# Seminal vesicle secretory protein 4 (Svs4), Mus musculus

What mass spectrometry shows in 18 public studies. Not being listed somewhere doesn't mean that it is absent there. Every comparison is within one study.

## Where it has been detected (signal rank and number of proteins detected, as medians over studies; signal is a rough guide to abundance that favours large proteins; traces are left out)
- seminal vesicle fluid  rank 6 of 530 (2 studies, 1 to 12)
- prostate  rank 34 of 3100 (2 studies, 10 to 59)
- gonadal adipose tissue  rank 860 of 6400 (1 study)
- subcutaneous white adipose tissue  rank 1200 of 6900 (2 studies, 880 to 1600)
- quadriceps muscle  rank 850 of 3100 (1 study)
- brown adipose tissue  rank 1300 of 5300 (3 studies, 520 to 3300)
- epididymal white adipose tissue  rank 1700 of 4400 (3 studies, 700 to 1800)
- sciatic nerve  rank 2600 of 7200 (2 studies, 2200 to 3000)
- intestinal crypts  rank 1900 of 4100 (1 study)
- adipose tissue  rank 4200 of 6500 (1 study)

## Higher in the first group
- DSS colitis day 80 vs healthy, in decellularized extracellular matrix of colon from mice: 3.9-fold (n=5)